**HexCer 18:0;O2/20:0**

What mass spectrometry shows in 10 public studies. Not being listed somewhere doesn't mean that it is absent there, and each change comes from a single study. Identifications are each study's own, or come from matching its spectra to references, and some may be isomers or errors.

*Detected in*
  blood plasma (Homo sapiens) [2 studies]
  medulla (Mus musculus) [2 studies]
  midbrain (Mus musculus) [2 studies]
  pons (Mus musculus) [2 studies]
  thalamus (Mus musculus) [2 studies]
  liver (Homo sapiens) [1 study]
  urine (Homo sapiens) [1 study]
  brain (Mesocricetus auratus) [1 study]
  RAW264.7 cells (Mus musculus) [1 study]
  cerebral cortex (Mus musculus) [1 study]
  cerebellum (Mus musculus) [1 study]
  hippocampus (Mus musculus) [1 study]
  hypothalamus (Mus musculus) [1 study]
  olfactory bulb (Mus musculus) [1 study]
  basal ganglia (Mus musculus) [1 study]
  inguinal adipose tissue (Mus musculus) [1 study]
  liver (Mus musculus) [1 study]
  liver tumor (Mus musculus) [1 study]
  brain (Mus musculus) [1 study]

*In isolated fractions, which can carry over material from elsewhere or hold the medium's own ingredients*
  RAW264.7 cells, mitochondria (Mus musculus) [1 study]
  RAW264.7 cells, nucleus (Mus musculus) [1 study]
  RAW264.7 cells, plasma membrane (Mus musculus) [1 study]
  skeletal muscle, mitochondria (Mus musculus) [1 study]

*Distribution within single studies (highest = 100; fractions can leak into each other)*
  Mus musculus: medulla 100, pons 82, thalamus 45, cerebellum 36, down to olfactory bulb 14